NCU05685, MYB DNA-binding domain-containing protein in Neurospora crassa

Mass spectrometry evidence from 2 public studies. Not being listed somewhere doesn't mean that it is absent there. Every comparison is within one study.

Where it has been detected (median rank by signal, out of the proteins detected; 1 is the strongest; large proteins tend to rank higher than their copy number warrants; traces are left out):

* cultured cells; no. 1400 of 3600 (1 study)
* conidia; no. 1900 of 3600 (1 study)
* mycelium; no. 2000 of 3600 (1 study)